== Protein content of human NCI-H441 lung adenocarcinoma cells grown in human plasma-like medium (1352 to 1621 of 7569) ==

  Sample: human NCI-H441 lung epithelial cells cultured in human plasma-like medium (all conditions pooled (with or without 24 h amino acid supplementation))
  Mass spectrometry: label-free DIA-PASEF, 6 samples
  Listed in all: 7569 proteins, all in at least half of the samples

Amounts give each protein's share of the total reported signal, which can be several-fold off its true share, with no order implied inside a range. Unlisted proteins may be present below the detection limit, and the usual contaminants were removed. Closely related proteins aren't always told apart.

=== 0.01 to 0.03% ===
  AAMDC (Mth938 domain-containing protein)
  ABCD3 (ATP-binding cassette sub-family D member 3)
  ABHD11 (sn-1-specific diacylglycerol lipase ABHD11)
  ABHD14B (Putative protein-lysine deacylase ABHD14B)
  ABI1 (Abl interactor 1)
  ACAD9 (Complex I assembly factor ACAD9, mitochondrial)
  ACBD3 (Golgi resident protein GCP60)
  ACSL5 (Long-chain-fatty-acid--CoA ligase 5)
  ADSL (Adenylosuccinate lyase)
  ALMS1 (Centrosome-associated protein ALMS1)
  AP2M1 (AP-2 complex subunit mu)
  APEH (Acylamino-acid-releasing enzyme)
  ARHGAP4 (Rho GTPase-activating protein 4)
  ARHGEF2 (Rho guanine nucleotide exchange factor 2)
  ARL3 (ADP-ribosylation factor-like protein 3)
  ARL8B (ADP-ribosylation factor-like protein 8B)
  ARPC5L (Actin-related protein 2/3 complex subunit 5-like protein)
  ATP2B1 (Plasma membrane calcium-transporting ATPase 1)
  ATP5F1E/ATP5F1EP2 (ATP synthase F(1) complex subunit epsilon, mitochondrial)
  ATP6V1B2 (V-type proton ATPase subunit B, brain isoform)
  ATP6V1G1 (V-type proton ATPase subunit G 1)
  ATXN2L (Ataxin-2-like protein)
  AZGP1 (Zinc-alpha-2-glycoprotein)
  BAG2 (BAG family molecular chaperone regulator 2)
  BAG6 (Large proline-rich protein BAG6)
  BAIAP2L1 (BAR/IMD domain-containing adapter protein 2-like 1)
  BCAT2 (Branched-chain-amino-acid aminotransferase, mitochondrial)
  BLVRA (Biliverdin reductase A)
  BPNT1 (3'(2'),5'-bisphosphate nucleotidase 1)
  BRI3BP (BRI3-binding protein)
  BRIX1 (Ribosome biogenesis protein BRX1 homolog)
  BZW1 (eIF5-mimic protein 2)
  C11orf98 (Uncharacterized protein C11orf98)
  CALM1/CALM2/CALM3 (Calmodulin-1)
  CAPRIN1 (Caprin-1)
  CBX1 (Chromobox protein homolog 1)
  CBX5 (Chromobox protein homolog 5)
  CD109 (CD109 antigen)
  CD151 (CD151 antigen)
  CD59 (CD59 glycoprotein)
  CDC5L (Cell division cycle 5-like protein)
  CHLSN (Protein cholesin)
  CHORDC1 (Cysteine and histidine-rich domain-containing protein 1)
  CMAS (N-acylneuraminate cytidylyltransferase)
  CNOT1 (CCR4-NOT transcription complex subunit 1)
  COASY (Bifunctional coenzyme A synthase)
  COPE (Coatomer subunit epsilon)
  COX6C (Cytochrome c oxidase subunit 6C)
  COX7B (Cytochrome c oxidase subunit 7B, mitochondrial)
  CSDE1 (Cold shock domain-containing protein E1)
  CSK (Tyrosine-protein kinase CSK)
  CSNK1A1 (Casein kinase I isoform alpha)
  CSNK2B (Casein kinase II subunit beta)
  CTNNBL1 (Beta-catenin-like protein 1)
  CTSA (Lysosomal protective protein)
  CYFIP1 (Cytoplasmic FMR1-interacting protein 1)
  DAD1 (Dolichyl-diphosphooligosaccharide--protein glycosyltransferase subunit DAD1)
  DBNL (Drebrin-like protein)
  DCPS (m7GpppX diphosphatase)
  DCXR (L-xylulose reductase)
  DDX23 (Probable ATP-dependent RNA helicase DDX23)
  DDX27 (Probable ATP-dependent RNA helicase DDX27)
  DDX42 (ATP-dependent RNA helicase DDX42)
  DDX46 (Probable ATP-dependent RNA helicase DDX46)
  DENR (Density-regulated protein)
  DNAJA2 (DnaJ homolog subfamily A member 2)
  DNAJC9 (DnaJ homolog subfamily C member 9)
  DNM3 (Dynamin-3)
  DPY19L1 (Protein C-mannosyl-transferase DPY19L1)
  DPYSL3 (Dihydropyrimidinase-related protein 3)
  DSP (Desmoplakin)
  DYNC1LI1 (Cytoplasmic dynein 1 light intermediate chain 1)
  EBNA1BP2 (Probable rRNA-processing protein EBP2)
  EGFR (Epidermal growth factor receptor)
  EIF2AK2 (Interferon-induced, double-stranded RNA-activated protein kinase)
  EMC3 (ER membrane protein complex subunit 3)
  EPHA2 (Ephrin type-A receptor 2)
  EPS8 (Epidermal growth factor receptor kinase substrate 8)
  ERAP1 (Endoplasmic reticulum aminopeptidase 1)
  ERLIN1 (Erlin-1)
  ETHE1 (Persulfide dioxygenase ETHE1, mitochondrial)
  EVPL (Envoplakin)
  EXOC4 (Exocyst complex component 4)
  FKBP9 (Peptidyl-prolyl cis-trans isomerase FKBP9)
  FLII (Protein flightless-1 homolog)
  FUBP3 (Far upstream element-binding protein 3)
  GAA (Lysosomal alpha-glucosidase)
  GAPVD1 (GTPase-activating protein and VPS9 domain-containing protein 1)
  GBA1 (Lysosomal acid glucosylceramidase)
  GCLM (Glutamate--cysteine ligase regulatory subunit)
  GDI1 (Rab GDP dissociation inhibitor alpha)
  GFUS (GDP-L-fucose synthase)
  GGCT (Gamma-glutamylcyclotransferase)
  GGH (Gamma-glutamyl hydrolase)
  GMDS (GDP-mannose 4,6 dehydratase)
  GMFB (Glia maturation factor beta)
  GNAS (Guanine nucleotide-binding protein G(s) subunit alpha isoforms short)
  GNL1 (Guanine nucleotide-binding protein-like 1)
  GOLM1 (Golgi membrane protein 1)
  GPAA1 (GPI-anchor transamidase component GPAA1)
  GPX4 (Phospholipid hydroperoxide glutathione peroxidase GPX4)
  GRN (Progranulin)
  HCFC1 (Host cell factor 1)
  HEXA (Beta-hexosaminidase subunit alpha)
  HMGCL (Hydroxymethylglutaryl-CoA lyase, mitochondrial)
  HMOX2 (Heme oxygenase 2)
  HSD17B12 (Very-long-chain 3-oxoacyl-CoA reductase)
  HUWE1 (E3 ubiquitin-protein ligase HUWE1)
  IDE (Insulin-degrading enzyme)
  IFI35 (Interferon-induced 35 kDa protein)
  ITCH (E3 ubiquitin-protein ligase Itchy homolog)
  ITPA (Inosine triphosphate pyrophosphatase)
  ITPR3 (Inositol 1,4,5-trisphosphate-gated calcium channel ITPR3)
  JPT2 (Jupiter microtubule associated homolog 2)
  KPNA2 (Importin subunit alpha-1)
  LAMTOR1 (Ragulator complex protein LAMTOR1)
  LDAH (Lipid droplet-associated hydrolase)
  LRRC40 (Leucine-rich repeat-containing protein 40)
  LSG1 (Large subunit GTPase 1 homolog)
  LSM2 (U6 snRNA-associated Sm-like protein LSm2)
  LUC7L3 (Luc7-like protein 3)
  LYPLA2 (Acyl-protein thioesterase 2)
  MAD2L1 (Mitotic spindle assembly checkpoint protein MAD2A)
  MARCKS (Myristoylated alanine-rich C-kinase substrate)
  MARK2 (Serine/threonine-protein kinase MARK2)
  MBNL1 (Muscleblind-like protein 1)
  MBOAT2 (Membrane-bound glycerophospholipid O-acyltransferase 2)
  MCCC2 (Methylcrotonoyl-CoA carboxylase beta chain, mitochondrial)
  MCU (Calcium uniporter protein, mitochondrial)
  METTL1 (tRNA (guanine-N(7)-)-methyltransferase)
  MMP14 (Matrix metalloproteinase-14)
  MRPL11 (Large ribosomal subunit protein uL11m)
  MRPL14 (Large ribosomal subunit protein uL14m)
  MRPL20 (Large ribosomal subunit protein bL20m)
  MRPL24 (Large ribosomal subunit protein uL24m)
  MRPL38 (Large ribosomal subunit protein mL38)
  MRPL39 (Large ribosomal subunit protein mL39)
  MRPL41 (Large ribosomal subunit protein mL41)
  MRPL43 (Large ribosomal subunit protein mL43)
  MRPL49 (Large ribosomal subunit protein mL49)
  MRPL53 (Large ribosomal subunit protein mL53)
  MRPS22 (Small ribosomal subunit protein mS22)
  MRPS34 (Small ribosomal subunit protein mS34)
  MSH2 (DNA mismatch repair protein Msh2)
  MSH6 (DNA mismatch repair protein Msh6)
  MT-CO1 (Cytochrome c oxidase subunit 1)
  MTX2 (Metaxin-2)
  MYH14 (Myosin-14)
  MYO1B (Unconventional myosin-Ib)
  NAE1 (NEDD8-activating enzyme E1 regulatory subunit)
  NAPRT (Nicotinate phosphoribosyltransferase)
  NCBP2 (Nuclear cap-binding protein subunit 2)
  NDUFA11 (NADH dehydrogenase [ubiquinone] 1 alpha subcomplex subunit 11)
  NDUFV1 (NADH dehydrogenase [ubiquinone] flavoprotein 1, mitochondrial)
  NHLRC2 (NHL repeat-containing protein 2)
  NIF3L1 (NIF3-like protein 1)
  NIFK (MKI67 FHA domain-interacting nucleolar phosphoprotein)
  NOMO2 (BOS complex subunit NOMO2)
  NPLOC4 (Nuclear protein localization protein 4 homolog)
  NT5DC1 (5'-nucleotidase domain-containing protein 1)
  NUCB1 (Nucleobindin-1)
  NUDCD1 (NudC domain-containing protein 1)
  NUDT3 (Diphosphoinositol polyphosphate phosphohydrolase 1)
  NUP155 (Nuclear pore complex protein Nup155)
  NUP205 (Nuclear pore complex protein Nup205)
  NUP98 (Nuclear pore complex protein Nup98-Nup96)
  OGA (Protein O-GlcNAcase)
  OSBP (Oxysterol-binding protein 1)
  PACS1 (Phosphofurin acidic cluster sorting protein 1)
  PAPSS1 (Bifunctional 3'-phosphoadenosine 5'-phosphosulfate synthase 1)
  PCYOX1 (Prenylcysteine oxidase 1)
  PELP1 (Proline-, glutamic acid- and leucine-rich protein 1)
  PGM2 (Phosphopentomutase)
  PGM2L1 (Glucose 1,6-bisphosphate synthase)
  PIN4 (Peptidyl-prolyl cis-trans isomerase NIMA-interacting 4)
  PITRM1 (Presequence protease, mitochondrial)
  PKP3 (Plakophilin-3)
  PLD3 (5'-3' exonuclease PLD3)
  PLOD3 (Multifunctional procollagen lysine hydroxylase and glycosyltransferase LH3)
  PMM2 (Phosphomannomutase 2)
  PMPCA (Mitochondrial-processing peptidase subunit alpha)
  PMPCB (Mitochondrial-processing peptidase subunit beta)
  POLDIP2 (Polymerase delta-interacting protein 2)
  POLR2H (DNA-directed RNA polymerases I, II, and III subunit RPABC3)
  PPCS (Phosphopantothenate--cysteine ligase)
  PPIH (Peptidyl-prolyl cis-trans isomerase H)
  PPP1CB (Serine/threonine-protein phosphatase PP1-beta catalytic subunit)
  PPP2R5D (Serine/threonine-protein phosphatase 2A 56 kDa regulatory subunit delta isoform)
  PPP4C (Serine/threonine-protein phosphatase 4 catalytic subunit)
  PPP6R3 (Serine/threonine-protein phosphatase 6 regulatory subunit 3)
  PRPF40A (Pre-mRNA-processing factor 40 homolog A)
  PRPSAP2 (Phosphoribosyl pyrophosphate synthase-associated protein 2)
  PTGES (Prostaglandin E synthase)
  PTPN1 (Tyrosine-protein phosphatase non-receptor type 1)
  PTTG1IP (Pituitary tumor-transforming gene 1 protein-interacting protein)
  PWP2 (Periodic tryptophan protein 2 homolog)
  PYM1 (Partner of Y14 and mago)
  QSOX1 (Sulfhydryl oxidase 1)
  RAB25 (Ras-related protein Rab-25)
  RAB3D (Ras-related protein Rab-3D)
  RAB5B (Ras-related protein Rab-5B)
  RAC2 (Ras-related C3 botulinum toxin substrate 2)
  RBM12 (RNA-binding protein 12)
  RBM17 (Splicing factor 45)
  RECQL (ATP-dependent DNA helicase Q1)
  REXO2 (Oligoribonuclease, mitochondrial)
  RFC2 (Replication factor C subunit 2)
  RNF213 (E3 ubiquitin-protein ligase RNF213)
  RNPS1 (RNA-binding protein with serine-rich domain 1)
  RPF2 (Ribosome production factor 2 homolog)
  RPRD1B (Regulation of nuclear pre-mRNA domain-containing protein 1B)
  RRP1 (Ribosomal RNA processing protein 1 homolog A)
  SCAF8 (SR-related and CTD-associated factor 8)
  SDCBP (Syntenin-1)
  SDSL (Serine dehydratase-like)
  SEC23IP (SEC23-interacting protein)
  SF3B6 (Splicing factor 3B subunit 6)
  SGSH (N-sulphoglucosamine sulphohydrolase)
  SH3BGRL (Adapter SH3BGRL)
  SIPA1 (Signal-induced proliferation-associated protein 1)
  SLC25A22 (Mitochondrial glutamate carrier 1)
  SLC25A4 (ADP/ATP translocase 1)
  SLFN5 (Schlafen family member 5)
  SMC3 (Structural maintenance of chromosomes protein 3)
  SMU1 (WD40 repeat-containing protein SMU1)
  SNRPB2 (U2 small nuclear ribonucleoprotein B'')
  SNRPE (Small nuclear ribonucleoprotein E)
  SOD2 (Superoxide dismutase [Mn], mitochondrial)
  SPR (Sepiapterin reductase)
  SRSF10 (Serine/arginine-rich splicing factor 10)
  SRSF5 (Serine/arginine-rich splicing factor 5)
  SSH3 (Protein phosphatase Slingshot homolog 3)
  STK39 (STE20/SPS1-related proline-alanine-rich protein kinase)
  STOM (Stomatin)
  STRBP (Spermatid perinuclear RNA-binding protein)
  TCERG1 (Transcription elongation regulator 1)
  TCOF1 (Treacle protein)
  TGFBI (Transforming growth factor-beta-induced protein ig-h3)
  THEM6 (Protein THEM6)
  THOC2 (THO complex subunit 2)
  THOP1 (Thimet oligopeptidase)
  TIMM50 (Mitochondrial import inner membrane translocase subunit TIM50)
  TMCO1 (Calcium load-activated calcium channel)
  TMED7 (Transmembrane emp24 domain-containing protein 7)
  TMEM167A (Protein kish-A)
  TMEM205 (Transmembrane protein 205)
  TMEM63A (Mechanosensitive cation channel TMEM63A)
  TMEM70 (Transmembrane protein 70, mitochondrial)
  TMX3 (Protein disulfide-isomerase TMX3)
  TNKS1BP1 (182 kDa tankyrase-1-binding protein)
  TOMM20 (Mitochondrial import receptor subunit TOM20 homolog)
  TOR1AIP1 (Torsin-1A-interacting protein 1)
  TPM2 (Tropomyosin beta chain)
  TPP2 (Tripeptidyl-peptidase 2)
  TPT1 (Translationally-controlled tumor protein)
  TRIP10 (Cdc42-interacting protein 4)
  TTC39A (Tetratricopeptide repeat protein 39A)
  TUBB2A (Tubulin beta-2A chain)
  UBA2 (SUMO-activating enzyme subunit 2)
  UBQLN1 (Ubiquilin-1)
  UFL1 (E3 UFM1-protein ligase 1)
  UGT1A10 (UDP-glucuronosyltransferase 1A10)
  UGT1A6 (UDP-glucuronosyltransferase 1A6)
  UQCRH (Cytochrome b-c1 complex subunit 6, mitochondrial)
  USP7 (Ubiquitin carboxyl-terminal hydrolase 7)
  VAMP8 (Vesicle-associated membrane protein 8)
  VARS2 (Valine--tRNA ligase, mitochondrial)
  VRK1 (Serine/threonine-protein kinase VRK1)
  XPNPEP1 (Xaa-Pro aminopeptidase 1)
  ZMPSTE24 (CAAX prenyl protease 1 homolog)